SusC homolog (BT_1042) in Bacteroides thetaiotaomicron [Q8A8X5]

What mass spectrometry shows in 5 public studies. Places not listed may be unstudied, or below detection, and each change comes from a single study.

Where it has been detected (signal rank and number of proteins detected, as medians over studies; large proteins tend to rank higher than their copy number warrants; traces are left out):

  cultured cells | no. 820 of 2100 (2 studies, 670 to 960)
  cultured cells (Bacteroides thetaiotaomicron with Agathobacter rectalis) | no. 860 of 2000 (1 study)

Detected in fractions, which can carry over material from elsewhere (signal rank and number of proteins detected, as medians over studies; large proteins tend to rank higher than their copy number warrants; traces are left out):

  cultured cells, outer membrane vesicles | no. 120 of 760 (1 study)
  cultured cells, membranes | no. 520 of 3200 (1 study)

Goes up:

  Bacteroides thetaiotaomicron VPI-5482 cultures in minimal medium; egg-white protein vs glucose as sole carbon source: quantified only in Egg white (n=3)
  Bacteroides thetaiotaomicron VPI-5482 cultures in minimal medium; mucin vs glucose as sole carbon source: quantified only in Mucin (n=3)
  Bacteroides thetaiotaomicron VPI-5482 cultures in minimal medium; egg-white protein vs yeast protein as sole carbon source: quantified only in Egg white (n=4)
  outer membrane vesicles from cultures of Bacteroides thetaiotaomicron VPI-5482; glucose-6-phosphate dehydrogenase (BT1221) deletion vs wild type: 1.7-fold (n=5)

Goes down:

  whole cells of Bacteroides thetaiotaomicron VPI-5482; BT1221 (G6PDH) deletion vs wild type: 7.6-fold (n=6)